# Danio rerio tcirg1b V-type proton ATPase subunit a

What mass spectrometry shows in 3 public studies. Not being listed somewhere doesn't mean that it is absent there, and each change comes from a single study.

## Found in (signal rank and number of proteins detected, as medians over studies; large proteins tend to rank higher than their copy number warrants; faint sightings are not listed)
- gastrointestinal tract | #940 of 1700 (1 study)
- PAC2 cells | #3400 of 6400 (1 study)
- larva | #4100 of 6000 (1 study)

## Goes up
- day 28 (late stationary phase) vs day 4 (early exponential phase) [zebrafish PAC2 embryonic cell line cultured cells]: 1.6× (n=3)
- day 18 (early stationary phase) vs day 7 (mid-exponential phase) [zebrafish PAC2 embryonic cell line cultured cells]: 1.6× (n=3)